== rbfA – Ribosome-binding factor A, Bacteroides thetaiotaomicron ==

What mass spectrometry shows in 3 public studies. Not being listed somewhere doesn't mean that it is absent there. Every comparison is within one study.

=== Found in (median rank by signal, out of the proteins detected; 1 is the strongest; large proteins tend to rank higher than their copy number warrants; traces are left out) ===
• cultured cells | #440 of 2000 (3 studies, 230 to 590)
• cultured cells (Bacteroides thetaiotaomicron with Agathobacter rectalis) | #620 of 2000 (1 study)

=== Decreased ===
• Bacteroides thetaiotaomicron VPI-5482 cultures in minimal medium; egg-white protein vs glucose as sole carbon source: 2.1-fold (n=3)
• Bacteroides thetaiotaomicron VPI-5482 cultures in minimal medium; mucin vs glucose as sole carbon source: 2.6-fold (n=3)
• Bacteroides thetaiotaomicron VPI-5482 cultures in minimal medium; soy protein vs glucose as sole carbon source: 2.8-fold (n=3)
• whole cells of Bacteroides thetaiotaomicron VPI-5482; ppGpp0 in rokA deletion vs rokA deletion alone: 1.8-fold (n=5)
• whole cells of Bacteroides thetaiotaomicron VPI-5482; rokA deletion in ppGpp0 background vs ppGpp0 alone: 1.8-fold (n=6)